== Pfkfb4 – 6-phosphofructo-2-kinase/fructose-2,6-bisphosphatase 4, Rattus norvegicus ==

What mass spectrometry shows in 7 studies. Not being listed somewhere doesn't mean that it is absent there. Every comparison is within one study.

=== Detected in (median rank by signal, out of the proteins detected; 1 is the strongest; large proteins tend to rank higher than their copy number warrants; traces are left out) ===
prostate	#2000 of 3900 (1 study)
NR8383 cells	#3000 of 6000 (1 study)
testis	#3000 of 5600 (1 study)
neurointermediate lobe of pituitary	#4400 of 6800 (1 study)
INS-1E cells	#6300 of 10000 (1 study)

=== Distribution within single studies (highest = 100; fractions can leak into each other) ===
fractions of INS-1E cells: cytoplasm 100, whole 31, membranes 3

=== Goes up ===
lung tissue of rats; 3 h after oleic acid vs before treatment: 2.6x (n=3)
lung tissue of rats; 6 h after oleic acid vs before treatment: 2.3x (n=3)

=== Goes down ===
rat INS-1E insulinoma cells; thapsigargin 200 nM (24 h) vs untreated: 1.3x (n=2)

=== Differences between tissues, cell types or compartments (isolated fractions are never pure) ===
Rattus norvegicus INS-1E cells; cytoplasm vs total lysate: 2.4x higher (n=3)